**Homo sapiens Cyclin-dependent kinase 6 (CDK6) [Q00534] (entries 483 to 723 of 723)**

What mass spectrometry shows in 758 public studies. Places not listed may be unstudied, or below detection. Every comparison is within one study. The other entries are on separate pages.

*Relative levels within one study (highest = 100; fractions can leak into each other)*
neural progenitor cells 100, cortical neurons 36, induced pluripotent stem cells 26
embryoid bodies 100, foreskin fibroblasts 65, induced pluripotent stem cells 36
RKO cells 100, HT-29 cells 84, induced pluripotent stem cells 57
ACHN cells 100, A-498 cells 66, Caki-1 cells 38, Caki-2 cells 31
BEL-1 cells cell surface 100, KOPN-8 cells cell surface 46, REH cells cell surface 41, SEM cells cell surface 22, down to RS4;11 cells cell surface 5
KG-1a cells 100, RS4;11 cells 95, KG-1 cells 94, Kasumi-1 cells 89, down to NB4 cells 2
SH-4 cells 100, A375 cells 94, RPMI-7951 cells 57, SK-MEL-3 cells 47, down to SK-MEL-1 cells 17
MOLT-4 cells 100, PF-382 cells 98, MOLT-3 cells 91, MOLT-14 cells 77, down to 697 cells 22
COR-L24 cells 100, SU.86.86 cells 60, KYSE-270 cells 52
Jurkat cells 100, CAL-33 cells 23, SK-N-AS cells 20, HEK293T cells 10
U2OS cells 100, RPE1 cells 41, HEK293T cells 36, HCT116 cells 36
HuH-6 cells 100, Hep3B cells 74, HepG2 cells 37, SNU-387 cells 33, down to PLC/PRF/5 cells 9
Jurkat cells 100, K562 cells 32, LPS141 cells 32, SK-MEL-147 cells 23, down to MCF7 cells 3
SW1990 cells 100, Panc 10.05 cells 54, PANC-1 cells 19, HPAC cells 15, down to MIA PaCa-2 cells 2
Jurkat cells 100, K562 cells 78, GAMG cells 28, A549 cells 26, down to LNCaP cells 1
Huh-6 cells 100, Hep3B cells 74, HepG2 cells 36, SNU-387 cells 32, down to PLC/PRF/5 cells 9
SH-SY5Y cells 100, NLF cells 50, NBL-S cells 30
SK-OV-3 cells 100, NIH:OVCAR-3 cells 90, OVSAHO cells 67, ES-2 cells 61, down to CaOV3 cells 21
NOMO-1 cells 100, MOLM-16 cells 99, K562 cells 41
fractions of HEK293T cells: whole 100, microsomes 55, REEP5-positive ER membrane vesicles 22
fractions of HEK293T cells: whole 100, microsomes 77, SEC61b-positive ER membrane vesicles 27

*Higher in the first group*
human 143B osteosarcoma cells | ZDHHC9 knockdown vs control shRNA | 1.8-fold (n=3)
human A549 cells | NS1 G184R vs NS1 G184 virus (dsRNA-binding mutant, F103/M106 background) | 1.7-fold (n=6)
human ASC/TERT1 adipose-derived mesenchymal stem cells carrying an empty vector | osteogenic induction for 14 days vs growth medium (day 0), mock control cells | 1.6-fold (n=3)
primary B cells isolated from human peripheral blood and cultured | EBV infection (2 days) vs uninfected | 3.9-fold (n=3)
primary B cells isolated from human peripheral blood and cultured | EBV infection (4 days) vs uninfected | 4.2-fold (n=3)
primary B cells isolated from human peripheral blood and cultured | EBV infection (7 days) vs uninfected | 3.7-fold (n=3)
primary B cells isolated from human peripheral blood and cultured | EBV infection (14 days) vs uninfected | 4.5-fold (n=3)
primary B cells isolated from human peripheral blood and cultured | EBV infection (28 days) vs uninfected | 6-fold (n=3)
human Calu-3 cells | SARS-CoV-2 infection (24 h) vs mock | 1.4-fold (n=3)
embryoid bodies differentiated from human hi12 iPSCs vs human hi12 induced pluripotent stem cells | embryoid bodies vs iPSCs | 2.7-fold (n=3)
embryoid bodies differentiated from human H9 embryonic stem cells vs human H9 embryonic stem cells | embryoid body differentiation vs undifferentiated stem cells | 1.5-fold (n=3)
embryoid bodies differentiated from human HS980 embryonic stem cells vs human HS980 embryonic stem cells | embryoid body differentiation vs undifferentiated stem cells | 1.5-fold (n=3)
human gingival fibroblasts cultured in vitro | HSV-1 infection 72 h vs 0 h | 1.5-fold (n=3)
human NCI-H1299 lung adenocarcinoma cells | PFN1 overexpression vs empty vector | 1.7-fold (n=3)
human Flp-In T-REx HEK293 cells inducibly expressing V5-FLAG-tagged GCase or empty vector | E326K GCase overexpression vs empty vector | 2.2-fold (n=2)
human Flp-In T-REx HEK293 cells inducibly expressing V5-FLAG-tagged GCase or empty vector | L444P GCase overexpression vs empty vector | 1.8-fold (n=2)
human HEK293T cells | MG132 vs DMSO in cysteine-free medium | 2.1-fold (n=4)
human HEK293T cells | MLN4924 vs DMSO in cysteine-free medium | 1.7-fold (n=4)
hepatic progenitor cells (day 9 of differentiation) derived from human embryonic stem cells | HNF4A DNA-binding domain deletion vs wild type, at day 9 | 2.1-fold (n=4)
immature hepatocytes (day 16 of differentiation) derived from human embryonic stem cells | HNF4A DNA-binding domain deletion vs wild type, at day 16 | 6.3-fold (n=4)
human hiPSC-derived Ngn2-induced neurons vs human hiPSCs | Ngn2-induced neurons (18 days) vs hiPSCs | 2.3-fold (n=2)
H9 human embryonic stem cells differentiating into induced neurons by NGN2 induction | day 1 vs day 0 of neuronal differentiation | 4-fold (n=2)
H9 human embryonic stem cells differentiating into induced neurons by NGN2 induction | day 2 vs day 0 of neuronal differentiation | 3-fold (n=2)
H9 human embryonic stem cells differentiating into induced neurons by NGN2 induction | day 4 vs day 0 of neuronal differentiation | 2.1-fold (n=2)
H9 human embryonic stem cells differentiating into induced neurons by NGN2 induction | day 6 vs day 0 of neuronal differentiation | 1.7-fold (n=2)
H9 human embryonic stem cells differentiating into induced neurons by NGN2 induction | day 8 vs day 0 of neuronal differentiation | 1.4-fold (n=2)
decellularized extracellular matrix deposited by iPSC-derived cardiac fibroblasts | pro-fibrotic conditions (no bFGF, higher seeding density) vs control (bFGF) | 4.2-fold (n=3)
human iPSC-derived endothelial cells vs human induced pluripotent stem cells | iPSC-derived endothelial cells (day 21) vs undifferentiated iPSCs | 3.1-fold (n=3)
human KOLF2.1J iPSCs differentiated into neurons in culture | day 3 of neuronal differentiation vs undifferentiated iPSCs | 2.5-fold (n=5)
human NGN3-inducible iPSC-derived neurons (NGN3m line) differentiated in culture | day 1 vs day 0 of doxycycline-induced NGN3 differentiation | 4.6-fold (n=3)
human NGN3-inducible iPSC-derived neurons (NGN3m line) differentiated in culture | day 3 vs day 0 of doxycycline-induced NGN3 differentiation | 3.4-fold (n=3)
human NGN3-inducible iPSC-derived neurons (NGN3m line) differentiated in culture | day 5 vs day 0 of doxycycline-induced NGN3 differentiation | 3.1-fold (n=3)
human Ff-I01 iPSCs differentiated into hepatocyte-like cells in 2D culture | day 4 of differentiation vs day 0 iPSCs | 5.5-fold (n=2)
human Ff-I01 iPSCs differentiated into hepatocyte-like cells in 2D culture | day 7 of differentiation vs day 0 iPSCs | 2.3-fold (n=3)
human Ff-I01 iPSCs differentiated into hepatocyte-like cells in 2D culture | day 9 of differentiation vs day 0 iPSCs | 1.8-fold (n=3)
human Ff-I01 iPSCs differentiated into hepatocyte-like cells in 2D culture | day 11 of differentiation vs day 0 iPSCs | 1.5-fold (n=3)
human K029A melanoma cells | chronic BRAF-inhibitor resistant vs parental, both DMSO-treated | 8.6-fold (n=3)
kidney organoids differentiated from human induced pluripotent stem cells | day 34 vs day 22 of differentiation | 2.1-fold (n=3)
formalin-fixed paraffin-embedded liver tissue from patients with hepatocellular carcinoma | lymphocyte-rich hepatocellular carcinoma vs adjacent normal tissue | 4.5-fold (n=13)
human LM3 hepatocellular carcinoma cells | MALAT1 knockdown vs negative control | 1.8-fold (n=3)
early-stage non-small cell lung cancer tumours | squamous cell carcinoma vs adenocarcinoma | 1.3-fold (n=32)
primary non-small cell lung tumours from patients | squamous cell carcinoma vs adenocarcinoma | 2.9-fold (n=24)
human LX-2 hepatic stellate cell line lysates | TGF-β1 vs untreated | 1.7-fold (n=6)
IL-2 expanded human MAIT cells isolated from blood and cultured | stimulation (anti-CD3/CD28, IL-12, IL-18, 18 h) vs IL-2 only | 3.3-fold (n=4)
cytosolic fraction of human MB135 myoblasts with inducible PABPN1 Ala16 | doxycycline-induced expanded PABPN1 (Ala16) vs vehicle | 1.6-fold (n=3)
human MCF7 breast cancer cells | long-term estrogen-deprived (LTED) vs parental, both serum-starved and unstimulated | quantified only in LTED 0 min (n=3)
human MCF7 breast cancer cells | long-term estrogen-deprived (LTED) cells in their own estrogen-free medium vs parental cells in normal medium | quantified only in LTED (n=3)
human MCF7 breast cancer cells | tamoxifen-resistant (TAMR) cells with 4-hydroxytamoxifen vs parental cells in normal medium | quantified only in TAMR (n=3)
human MCF7 breast cancer cells | long-term estrogen deprivation vs parental regular medium | 14-fold (n=3)
human MM.1S multiple myeloma cells | palbociclib (24 h) vs DMSO | 1.4-fold (n=2)
human NB1 neuroblastoma cells | ALKAL2 with lorlatinib vs ALKAL2 alone, 24 h | 1.4-fold (n=2)
neural progenitor cells differentiated from human induced pluripotent stem cells vs human induced pluripotent stem cells | neural progenitor cells vs pluripotent stem cells | 3.7-fold (n=6)
human OCI-Ly7 diffuse large B cell lymphoma cells | EZH2 inhibitor vs DMSO | 1.5-fold (n=4)
human OCI-Ly8 diffuse large B cell lymphoma cells | EZH2 inhibitor vs DMSO | 1.6-fold (n=4)
human high-grade serous ovarian cancer cells | MEK inhibitor (72 h) vs DMSO | 1.9-fold (n=3)
human PANC-1 pancreatic cancer cells | P3H1 siRNA vs control siRNA | 2.5-fold (n=3)
human PC3 prostate cancer cells vs human RWPE-1 benign prostate epithelial cells | PC3 prostate cancer cells vs benign RWPE-1 cells, both in MEM | 4.1-fold (n=3)
human RD embryonal rhabdomyosarcoma cells | STAU1 knockdown vs control | 2-fold (n=3)
human RD-ES Ewing sarcoma cells with doxycycline-inducible EWSR1-FLI1 shRNA | doxycycline-induced EWSR1-FLI1 knockdown vs untreated | 1.9-fold (n=3)
human induced pluripotent stem cell-derived retinal pigment epithelium monolayers | 12 h after enzymatic dissociation vs undissociated monolayer | 1.4-fold (n=3)
human induced pluripotent stem cell-derived retinal pigment epithelium monolayers | 48 h after enzymatic dissociation vs undissociated monolayer | 1.4-fold (n=3)
human SH-SY5Y neuroblastoma cells | differentiated vs undifferentiated, wild type | 1.9-fold (n=3)
human pluripotent stem cells differentiating into cerebral organoids | 8 days vs 0 min of differentiation | 1.8-fold (n=4)
human SUM159 breast cancer cells | MZ1-resistant vs parental | 1.7-fold (n=4)
in vitro stimulated primary human T cells | chronic vs acute stimulation at day 6 | 2.8-fold (n=3)
human naive pluripotent stem cells differentiated in 2D culture toward trophectoderm | 2% DMSO vs N2B27 medium without DMSO | 1.9-fold
human U251 glioblastoma cells carrying doxycycline-inducible shRNA | DYRK1A knockdown (doxycycline 72 h) vs same cells without doxycycline | 1.6-fold (n=3)
human U251 glioblastoma cells under continuous temozolomide treatment | temozolomide for 21 days vs untreated | 1.5-fold (n=5)
chromatin fraction of human U2OS ARH3 knockout cells | olaparib vs DMSO, both ARH3 knockout with 90 min H2O2 | 2.1-fold (n=4)
chromatin fraction of human U2OS cells | H2O2 (20 min) vs untreated | quantified only in H2O2 20 min (n=4)

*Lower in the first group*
human 1BR3-hTERT immortalized fibroblasts | 6 Gy irradiation (48 h) vs untreated, in PBRM1 knockout cells | 1.8-fold (n=2)
human 22Rv1 prostate cancer cells vs human RWPE-1 benign prostate epithelial cells | 22Rv1 prostate cancer cells vs benign RWPE-1 cells, both in MEM | quantified only in RWPE-1 MEM (n=3)
human A375 melanoma cells | A922500 (DGAT1 inhibitor, 72 h) vs untreated | 1.5-fold (n=3)
human A375 melanoma cells | vemurafenib (24 h) vs untreated | 1.6-fold (n=3)
human A375 melanoma cells | CR-1-31-B (10 nM, 36 h) vs DMSO | 1.8-fold (n=4)
human A549 cells | PR8 virus with NS1 F103/M106 infection vs mock | 1.5-fold (n=6)
human A549 lung adenocarcinoma cells | bleomycin (60 ug/mL, 72 h) vs DMSO control | 2.6-fold (n=5)
human A549 lung adenocarcinoma cells | dexamethasone (1 µM, 48 h) vs untreated | 3-fold (n=4)
human A549 lung carcinoma cells | cisplatin vs dimethylformamide vehicle | 2.1-fold (n=5)
human BT-20 breast cancer cells | CD44 siRNA knockdown vs control | 1.3-fold (n=3)
human BT-549 breast cancer cells vs human MCF-10A breast epithelial cells | BT-549 triple-negative breast cancer cells vs non-tumorigenic MCF-10A cells | 1.8-fold (n=9)
chronically stimulated human primary CD8+ T cells expanded in culture | TWS119 (7 µmol/L) vs DMSO | 1.7-fold (n=3)
differentiated epithelial cells of human colon organoids grown in vitro vs stem cells of human colon organoids grown in vitro | differentiated cells vs stem cells | 2.7-fold (n=3)
cortical neurons differentiated from human induced pluripotent stem cells vs neural progenitor cells differentiated from human induced pluripotent stem cells | neurons vs neural progenitor cells | 2.8-fold (n=6)
human CRL-1620 brain cancer cells | Plasmax vs DMEM culture medium | 1.8-fold (n=3)
cultured human cells (FamC set) | Torin plus ATR inhibitor vs Torin alone | 1.3-fold (n=4)
human Daoy medulloblastoma cells | LIN28B siRNA vs non-targeting control siRNA | 1.6-fold (n=3)
human neural stem cells differentiated in culture for 14 days vs human neural stem cells in culture | 14 days of differentiation (PBS) vs undifferentiated | 5.9-fold (n=3)
human neocortex-derived neuroepithelial stem cell cultures | 30 days of differentiation vs undifferentiated stem cells | 5.7-fold (n=3)
human neocortex-derived neuroepithelial stem cell cultures | 60 days of differentiation vs undifferentiated stem cells | 7.4-fold (n=3)
human neocortex-derived neuroepithelial stem cell cultures | 90 days of differentiation vs undifferentiated stem cells | 6.6-fold (n=3)
human neocortex-derived neuroepithelial stem cell cultures | 120 days of differentiation vs undifferentiated stem cells | 6-fold (n=2)
human H9 embryonic stem cells grown on Matrigel after passage on mouse feeder fibroblasts | DAP5 shRNA knockdown vs non-targeting shRNA | 3.1-fold (n=4)
FACS-sorted erythroid cells from in vitro differentiation of human CD34+ hematopoietic stem and progenitor cells | polychromatophilic stage vs late basophilic stage | 1.7-fold (n=4)
laser-microdissected epithelial cells from human fallopian tube lesions and high-grade serous carcinoma | p53 signature vs FOXJ1-negative epithelium | 1.5-fold (n=5)
human foreskin fibroblast line hFF | SBDS siRNA vs AllStars control siRNA, 2 days | 1.4-fold (n=3)
human HAP1 cells | IFNα2a vs untreated, in USP18 knockout | quantified only in KO (n=3)
human HEK293 cells | BI03058451 (1 µM, 24 h) vs DMSO | 1.5-fold (n=3)
human HEK293 cells | cycloheximide (100 µg/ml, 24 h) vs DMSO | 1.5-fold (n=3)
human HEK293 cells | CC-885 (1 µM, 24 h) vs DMSO | 1.5-fold (n=3)
human HEK293 cells | ATP5F1B knockout vs wild type | 2-fold (n=3)
human HEK293 cells | SDHA knockout vs control | 1.6-fold (n=3)
human HEK cells with inducible His-tagged SPG7 | doxycycline-induced SPG7 E409Q vs uninduced (DMSO) | 1.8-fold (n=5)
human HEK293T cells | cPDS vs untreated | 1.5-fold (n=5)
human HEK293T cells | miR-34a vs negative control siRNA | 2.2-fold (n=5)
human HEK293T cells | abasic-modified miR-34a vs negative control siRNA | 2.2-fold (n=5)
CD34-positive hematopoietic stem cells from mobilized peripheral blood of healthy donors, expanded in vitro | 14 days on 2D polystyrene vs day 0 | 2.2-fold (n=4)
CD34-positive hematopoietic stem cells from mobilized peripheral blood of healthy donors, expanded in vitro | 14 days on 3D PDMS scaffolds vs day 0 | 2.2-fold (n=4)
human hematopoietic stem cells cultured ex vivo | day 11 vs day 7 of culture | 1.7-fold (n=4)
human HFF-1 foreskin fibroblasts | HCMV infection (48 h) vs mock, in wild-type cells | 1.9-fold (n=4)
human HFF-1 foreskin fibroblasts | HCMV infection (72 h) vs mock, in wild-type cells | 2.8-fold (n=4)
human HL-60 acute myeloid leukemia cells | venetoclax-azacitidine resistant subline vs parental | 2.5-fold (n=4)
human HL-60 clone 15 cells | sodium butyrate (0.5 mM, 5 days) vs undifferentiated | 2-fold (n=4)
human HL-60 clone 15 cells | sodium butyrate plus IL-5 (5 days) vs undifferentiated | 2.2-fold (n=4)
human HMC3 microglial cells | Torin2 (24 h) vs DMSO | 1.7-fold (n=3)
human Hs578T breast cancer cells | CD44 siRNA knockdown vs control | 1.9-fold (n=3)
human HT-1080 fibrosarcoma cells | miR-940 overexpression vs control pre-miR transfection | 33-fold (n=4)
human HT-1080 fibrosarcoma cells | RSL3 vs vehicle (DMSO) | 1.3-fold (n=3)
human HT29 colorectal cancer cells | PHD2 and GSTP1 double knockout vs control | 1.8-fold (n=3)
human Huh7 cells | 10 µM DUBTAC A1 (48 h) vs DMSO | 1.5-fold (n=3)
human Huh7.5 hepatoma cells transduced with lentivirus | Zika virus infection vs mock, in empty-vector control cells | quantified only in control mock (n=4)
human imBMEP-A immortalized bone marrow erythroid progenitor cells | day 7 vs day 0 of differentiation | 3.4-fold (n=8)
human IMR-32 neuroblastoma cells stably transduced with shRNA lentivirus | PHLDA1 silencing vs control shRNA | 1.6-fold (n=5)
proliferative early-passage human IMR90 lung fibroblasts | DMAG-17 (3 days) vs untreated | 2.1-fold (n=3)
human induced pluripotent stem cells 201B7 vs human dermal fibroblasts HDF1388 in culture | iPSC 201B7 vs parental dermal fibroblasts | 1.6-fold (n=3)
human KOLF2.1J iPSCs differentiated into neurons in culture | day 10 of neuronal differentiation vs undifferentiated iPSCs | 2.9-fold (n=5)
human KOLF2.1J iPSCs differentiated into neurons in culture | day 14 of neuronal differentiation vs undifferentiated iPSCs | 3.4-fold (n=5)
human KOLF2.1J iPSCs differentiated into neurons in culture | day 21 of neuronal differentiation vs undifferentiated iPSCs | 3.3-fold (n=5)
human KOLF2.1J iPSCs differentiated into neurons in culture | day 28 of neuronal differentiation vs undifferentiated iPSCs | 2.7-fold (n=5)
human Ff-I01 iPSCs differentiated into hepatocyte-like cells in 2D culture | day 17 of differentiation vs day 0 iPSCs | 3-fold (n=2)
human Ff-I01 iPSCs differentiated into hepatocyte-like cells in 2D culture | day 21 of differentiation vs day 0 iPSCs | 1.8-fold (n=3)
human jejunal enteroids derived from adult stem cells | basal-out suspension culture vs Matrigel culture, both in differentiation medium for 6 days | 2.1-fold (n=4)
human jejunal enteroids derived from adult stem cells | apical-out suspension culture vs Matrigel culture, both in differentiation medium for 6 days | 4.9-fold (n=4)
human Jurkat T cells | C646 (20 µM) vs DMSO | 2-fold (n=3)
NP-40-soluble proteins of human K562 cells | heat shock (2 h recovery) vs mock shock | 1.3-fold (n=3)
NP-40-soluble proteins of human K562 cells | heat shock (3 h recovery) vs mock shock | 1.4-fold (n=3)
human K562 cells | HSP90beta knockout vs empty vector | 2.7-fold (n=5)
human K562 chronic myeloid leukemia cells and their imatinib-resistant derivative ImR | imatinib-resistant ImR vs parental K562, both drug-free | 1.4-fold (n=4)
immortalized human KM155C25 skeletal muscle satellite cells | differentiation day 3 (72 h) vs proliferating myoblasts (day -1) | 1.5-fold (n=3)
immortalized human KM155C25 skeletal muscle satellite cells | differentiation day 4 (96 h) vs proliferating myoblasts (day -1) | 1.4-fold (n=3)
human LUHMES cells differentiated towards neurons in culture | day 15 of differentiation vs day 0, wild type | 2.2-fold (n=3)
human LX2 hepatic stellate cells | A-83-01 vs no inhibitor, both with TGFb | 1.5-fold (n=3)
human MCF10A cells | TGF-β1 (10 days) vs untreated | 1.4-fold (n=2)
human MDA-MB-231 breast cancer cells | CD44 siRNA knockdown vs control | 2.1-fold (n=3)
human MDA-MB-231 triple-negative breast cancer cells | radioresistant vs parental (radiosensitive) | 1.5-fold (n=3)
human MDA-MB-468 breast cancer cells | CD44 siRNA knockdown vs control | 2.1-fold (n=3)
human MM.1S multiple myeloma cells | YKL-06-102 (24 h) vs DMSO | 3.1-fold (n=2)
human MM.1S multiple myeloma cells | E14 (1 µM, 18 h) vs DMSO | 2.1-fold (n=4)
human MO3.13 oligodendroglial cell line | PMA (96 h) vs untreated | 1.8-fold (n=3)
human OE33 oesophageal adenocarcinoma cells | radioresistant OE33R vs parental radiosensitive OE33P | 1.6-fold (n=4)
human OMM2.5 uveal melanoma cells expressing Cas9 with a doxycycline-inducible CDS2 sgRNA | doxycycline-induced CDS2 knockout vs DMSO vehicle | 1.7-fold (n=3)
pancreatic cells differentiated in vitro from human embryonic stem cell line HUES8 | day 59 duct-like organoids vs day 13 pancreatic progenitors | 1.6-fold (n=3)
human PaTu-8902 pancreatic cancer cells | 5 uM brequinar (24 h) vs DMSO | 1.4-fold (n=3)
human PaTu-8902 pancreatic cancer cells | 500 nM brequinar (7 days) vs DMSO | 2-fold (n=3)
human PaTu-8902 pancreatic cancer cells | 5 uM brequinar (7 days) vs DMSO | 1.9-fold (n=3)
human ReNcell neural stem cells differentiated into neurons | day 18 vs day 0 of neuronal induction, 2D culture | 4.2-fold (n=2)
human RPE1 cells arrested in G1 with palbociclib | enlarged cells vs contact-inhibited cells, both in palbociclib for 6 days | 1.7-fold (n=3)
in vitro differentiated human SGBS adipocytes | 10 µM TBBPA vs DMSO (8 days) | 1.8-fold (n=4)
human SH-SY5Y neuroblastoma cells | retinoic acid (7 days) vs vehicle | 2.3-fold (n=3)
human SH-SY5Y neuroblastoma cells | retinoic acid in 10% FBS for 6 days vs undifferentiated | 1.9-fold (n=3)
human SH-SY5Y neuroblastoma cells | differentiation for 10 days vs undifferentiated, wild type | 2.1-fold (n=3)
human SW1222 colorectal cancer cells | hypoxia vs normoxia, both at pH 7.4 | 1.8-fold (n=3)
human SW1222 colorectal cancer cells | hypoxia vs normoxia, both at pH 6.4 | 1.8-fold (n=3)
human SW1222 colorectal cancer cells | acidic pH 6.4 vs pH 7.4, both in hypoxia | 1.5-fold (n=3)
human SW620 colorectal cancer cells | oxaliplatin vs untreated, both with scramble siRNA | 3.5-fold (n=3)
human SW620 colorectal cancer cells | oxaliplatin vs untreated, both with OGT knockdown | 3.8-fold (n=3)
human SW620 colorectal adenocarcinoma cells | Pladienolide B (1.5 nM, 48 h) vs untreated | 1.3-fold (n=3)
human T-5H-FC#1 myxoid liposarcoma model cells transduced with lentiviral shRNA, grown as adherent monolayer cultures | GPX1 shRNA knockdown vs non-targeting control shRNA | 1.8-fold (n=3)
PMA-differentiated human THP-1 macrophages vs human THP-1 cells | PMA-differentiated M0 macrophages vs undifferentiated THP-1 monocytes | 4.2-fold (n=3)
human U1 promonocytic cells latently infected with HIV-1 | prostratin vs untreated | 1.4-fold (n=3)
human U251 glioblastoma cells | 10 µM L41 (72 h) vs untreated | 1.5-fold (n=3)
human U251 glioblastoma cells under continuous temozolomide treatment | temozolomide for 6 days vs untreated | 1.6-fold (n=5)
human U2OS osteosarcoma cells | Nutlin-3a (24 h) vs DMSO, in parental cells | 2.6-fold (n=10)
human U2OS osteosarcoma cells | Nutlin-3a (24 h) vs DMSO, in RFX7 knock-out cells | 1.9-fold (n=10)
human U-2 OS osteosarcoma cells | CPSF6 knockdown vs non-silencing control, both at 37 °C | 2.4-fold (n=4)
human U-2 OS osteosarcoma cells | CPSF6 knockdown vs non-silencing control, both at 39 °C | 2.7-fold (n=4)
human UM-Chor1 chordoma cells expressing Cas9 | TBXT-inhibiting DARPin D4 vs control DARPin E3_5, both with non-targeting sgRNA | 1.7-fold (n=3)
human UM-Chor1 chordoma cells expressing Cas9 | TBXT-inhibiting DARPin D4 vs control DARPin E3_5, both with IGFBP3 knockout | 1.7-fold (n=3)
human WERI-RB1 retinoblastoma cells | etoposide-resistant WERI-ETOR vs parental WERI-RB1 | 4.5-fold (n=5)

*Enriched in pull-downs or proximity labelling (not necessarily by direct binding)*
anti-FLAG pull-downs from human BT-16 atypical teratoid rhabdoid tumor cells | 3xFLAG-AMBRA1 pull-down vs 3xFLAG alone, both with pevonedistat | 2.9-fold (n=5)
anti-FLAG pull-downs from human CHLA-266 atypical teratoid rhabdoid tumor cells | 3xFLAG-AMBRA1 pull-down vs 3xFLAG alone, both with pevonedistat | 2.2-fold (n=5)
anti-FLAG pull-downs from human HEK293T cells | NUDT5-3xFlag pull-down vs untagged control pull-down | 2.5-fold (n=3, technical repeats)
anti-FLAG pull-downs from human HEK293T cells | NUDT5 Y74F-3xFlag pull-down vs untagged control pull-down | 2.9-fold (n=3, technical repeats)
probe-labelled proteins enriched by NeutrAvidin pull-down from human Jurkat cells | probe XO44 (2 µM, 1 h) vs DMSO | 11-fold (n=3)
probe-labelled proteins enriched by NeutrAvidin pull-down from human Jurkat cells | probe 5a (2 µM, 1 h) vs DMSO | 10-fold (n=3)
probe-labelled proteins enriched by NeutrAvidin pull-down from human Jurkat cells | probe 5c (2 µM, 1 h) vs DMSO | 3.7-fold (n=3)
streptavidin pull-downs from human MV4-11 cells | XO44 probe vs DMSO without probe | 3100-fold (n=2)
XO44 probe pull-downs from human MV4-11 cells | XO44 probe vs no-probe vehicle | 85-fold (n=2)
XO44 probe pull-downs from human MV4-11 cells | XO44 probe vs no probe | 250-fold (n=2)
XO44 probe pull-downs from human MV4-11 cells | 1 µM XO44 probe vs no probe (DMSO only) | 61-fold (n=2)
streptavidin pull-downs from patient-derived glioblastoma culture U3017MG | surface-biotinylated capture vs control capture, hypoxia | 5.1-fold (n=3)
streptavidin pull-downs from patient-derived glioblastoma culture U3017MG | endocytosed biotinylated capture vs control capture, hypoxia | 4.5-fold (n=3)
streptavidin pull-downs from human RPE1 cells | XO44 probe vs DMSO without probe | quantified only in RPE1 XO44 (n=2)
streptavidin pull-downs of APEX-biotinylated proteins from tetracycline-induced human U2OS cells under sodium arsenate stress | G3BP1-APEX vs NES-APEX pull-down, both with DMSO and arsenate stress | 2.9-fold (n=3)
streptavidin pull-downs of APEX-biotinylated proteins from tetracycline-induced human U2OS cells under sodium arsenate stress | G3BP1-APEX vs NES-APEX pull-down, both with QUMA-1 and arsenate stress | 3.6-fold (n=4)
anti-GFP pull-downs from human U2OS cells | GFP-VPS4a pull-down vs GFP control pull-down | 3-fold (n=3)

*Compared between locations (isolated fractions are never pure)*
Homo sapiens CD4+ T cells | nucleus vs cytosol, resting cells | 2.9-fold lower (n=3)
Homo sapiens CD4+ T cells | membrane/organelle fraction vs cytosol, resting cells | 3.5-fold lower (n=3)
FACS-sorted cells from human cerebral organoids carrying a DCX-YFP reporter | DCX-YFP high vs DCX-YFP negative cells, time point 1 | 2.6-fold lower (n=3)
Homo sapiens | fibroblasts vs iPSCs | 1.8-fold higher (n=3)
Homo sapiens HEK293F cells | nuclear fraction vs cytoplasmic fraction | 2.1-fold lower (n=4)
human HEK293T cells expressing cleavable epitope-tagged REEP5 | microsomes vs cell lysate | 1.8-fold lower (n=3)
human HEK293T cells expressing cleavable epitope-tagged SEC61b | microsomes vs cell lysate | 1.3-fold lower (n=3)
Homo sapiens | HT-29 cells vs iPSCs | 1.5-fold higher (n=3)
Homo sapiens | hiPS cells vs HEK293 cells, both carrying inducible KRAB-dCas9 | 3.8-fold lower (n=3)
Homo sapiens | KURAMOCHI vs CAOV3 cells | 2.9-fold higher (n=6)
sorted cells of the IDH1-mutant astrocytoma-derived line LGG275 after growth factor withdrawal | CD44-negative GLAST-negative oligodendrocyte-like cells vs CD44-positive GLAST-positive astrocyte-like cells | 2.5-fold higher (n=3)
Homo sapiens | monocytes vs CD8+ T cells | 2.4-fold higher (n=4)
human neural stem cells | nucleus vs cytosol | 3-fold lower (n=4)
Homo sapiens | hSYN1::dTomato+ neurons vs SOX2::EGFP+ progenitors at day 90 | 1.8-fold lower (n=3)
Homo sapiens | hSYN1::dTomato+ neurons vs SOX2::EGFP+ progenitors at day 120 | 2.7-fold lower (n=3)
Homo sapiens | ductal organoids vs exocrine tissue | 2.4-fold lower (n=2)
Homo sapiens | islets vs exocrine tissue, non-pregnant | 1.5-fold lower (n=6)
Homo sapiens | RKO cells vs iPSCs | 1.8-fold higher (n=3)
human SW620 colorectal cancer cells | small extracellular vesicles vs cell lysate | 6-fold lower (n=3)
human SW620 colorectal cancer cells | large extracellular vesicles vs cell lysate | 4.3-fold lower (n=3)
human SW620 colorectal cancer cells | small membrane-bound remnants vs cell lysate | 5.9-fold lower (n=3)

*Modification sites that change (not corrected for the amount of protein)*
K3 ubiquitination (GlyGly-lysine) (Q00534): human meningeal cells derived from primary cells, cultured in vitro | TRAF7 knockdown vs GFP shRNA control | 2.5-fold higher (n=3)
S222 phosphorylation (Q00534): human SU-DHL-4 cells | additional 10% serum (10 min) vs untreated | 17-fold higher (n=4)
Y24 phosphorylation (Q00534): human SW620 colorectal carcinoma cells | regorafenib, selumetinib, vemurafenib and GDC-0994 combination vs vehicle | 9.6-fold lower (n=2)